# elo-5 Long chain fatty acid elongase 5, Caenorhabditis elegans

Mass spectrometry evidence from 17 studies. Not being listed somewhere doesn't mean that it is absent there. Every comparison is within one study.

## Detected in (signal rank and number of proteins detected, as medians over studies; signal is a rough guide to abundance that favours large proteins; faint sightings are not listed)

- intestine [no. 460 of 2100 (1 study)]
- L4 larva [no. 1000 of 6000 (1 study)]
- whole body [no. 1200 of 5200 (6 studies, 710 to 2000)]
- whole organism [no. 1400 of 4500 (3 studies, 980 to 2900)]
- larva [no. 1200 of 3300 (1 study)]
- adult worm [no. 1100 of 2100 (1 study)]
- whole animal [no. 2700 of 5500 (2 studies, 2500 to 2900)]
- young adult [no. 2800 of 4900 (1 study)]

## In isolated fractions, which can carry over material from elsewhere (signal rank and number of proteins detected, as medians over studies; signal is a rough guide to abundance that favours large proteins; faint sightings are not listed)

- L4 larva, mitochondria [no. 260 of 5900 (1 study)]

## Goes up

- L3 larvae (exiting dauer) vs dauer larvae — whole daf-2(e1370) mutant Caenorhabditis elegans larvae — 11× (n=3)
- daf-2(e1370) vs wild type, both at day 15 of adulthood — whole adult C. elegans worms — quantified only in daf-2 day 15 (n=4)

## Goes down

- day 6 vs day 0, wild type — insoluble protein aggregates from Caenorhabditis elegans — quantified only in wt D0 (n=3)
- ufd-3 mutant vs wild type — whole Caenorhabditis elegans worms — 1.6× (n=3)
- day 5 vs day 1 of adulthood, wild type — whole adult C. elegans worms — 4.9× (n=4)
- day 15 vs day 1 of adulthood, wild type — whole adult C. elegans worms — quantified only in WT day 1 (n=4)
- adult day 12 vs adult day 2, both control RNAi — whole adult Caenorhabditis elegans worms fed E. coli HT115 — 4.5× (n=5)
- cisplatin (300 ug/ml, 6 h) vs untreated — 1-day-old adult Caenorhabditis elegans wild-type worms — 2.6× (n=4)
- cisplatin (300 ug/ml, 6 h) vs untreated, in sek-1 mutants — 1-day-old adult Caenorhabditis elegans sek-1 mutant worms — 2.1× (n=4)

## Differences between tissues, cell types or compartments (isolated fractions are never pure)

- gonad vs intestine, single-worm tissue — Caenorhabditis elegans — 27× lower (n=6)
- gonad vs intestine, tissue pooled from five worms — Caenorhabditis elegans — 150× lower (n=4)
- gonad vs intestine — Caenorhabditis elegans — quantified only in intestine (n=3)